**AhpC/TSA family protein (NCU06880), Neurospora crassa**

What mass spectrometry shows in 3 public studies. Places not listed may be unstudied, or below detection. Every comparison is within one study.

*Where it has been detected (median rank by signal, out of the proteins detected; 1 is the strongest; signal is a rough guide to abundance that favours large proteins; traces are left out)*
cultured cells	#650 of 3200 (2 studies, 640 to 650)
conidia	#760 of 3600 (1 study)
mycelium	#1100 of 3600 (1 study)